Peptidase family M1, membrane alanine aminopeptidase (Fjoh_1191) in Flavobacterium johnsoniae

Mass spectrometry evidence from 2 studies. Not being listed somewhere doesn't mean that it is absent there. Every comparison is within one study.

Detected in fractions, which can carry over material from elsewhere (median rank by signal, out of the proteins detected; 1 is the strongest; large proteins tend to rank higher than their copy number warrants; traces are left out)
cultured cells, outer membrane | #49 of 1800 (1 study)
cultured cells, culture medium | #130 of 1200 (1 study)
cultured cells, soluble fraction | #190 of 2400 (1 study)
cultured cells, membranes | #400 of 1800 (1 study)